APZ42_028075 Long-chain fatty acid transport protein 1 in Daphnia magna [A0A0P5ZDU6]

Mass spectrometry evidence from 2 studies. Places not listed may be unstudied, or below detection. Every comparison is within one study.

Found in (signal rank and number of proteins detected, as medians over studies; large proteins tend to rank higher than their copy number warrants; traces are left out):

gut  no. 520 of 5000 (1 study)
whole body  no. 1300 of 4400 (1 study)
whole organism  no. 980 of 2300 (1 study)